**Gon7 (EKC/KEOPS complex subunit GON7), Mus musculus**

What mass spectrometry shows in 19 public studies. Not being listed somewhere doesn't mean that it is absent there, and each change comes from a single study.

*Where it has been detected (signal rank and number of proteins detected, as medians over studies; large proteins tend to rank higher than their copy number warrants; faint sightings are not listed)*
- splenic red pulp macrophages [rank 2500 of 6400 (1 study)]
- peritoneal macrophages [rank 2800 of 6800 (1 study)]
- embryonic stem cells [rank 2900 of 5200 (6 studies, 1100 to 5100)]
- glomerulus [rank 3500 of 7400 (2 studies, 1300 to 5700)]
- spinal cord stem cell cultures [rank 4000 of 7700 (1 study)]
- MutuDC cells [rank 4200 of 6400 (1 study)]
- cytotoxic T cells [rank 4600 of 6600 (1 study)]
- Th2 cells [rank 5000 of 7200 (1 study)]
- blood progenitor cells [rank 5400 of 8300 (1 study)]

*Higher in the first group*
- activated vs naive [primary B cells from mouse lymph nodes]: quantified only in Activated control (n=3)
- cold (5 °C) vs thermoneutral (30 °C), 3 weeks [subcutaneous white adipose tissue of male C57BL/6J mice]: 2-fold (n=5)

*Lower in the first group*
- Compound 27 Elovl1 inhibitor (5 days) vs vehicle [cytoplasmic fraction of bone marrow cells from INR leukemic mice co-cultured with bone marrow endothelial cells]: 1.9-fold (n=3)
- 24 h 2D culture of primary hepatocytes vs whole liver [primary hepatocytes isolated from liver of adult male C57BL/6NTac mice and 2D-cultured vs liver of adult male C57BL/6NTac mice]: 2.5-fold (n=8)
- high-fat diet vs control diet [subcutaneous white adipose tissue of adult male C57BL/6 mice]: 1.6-fold (n=6)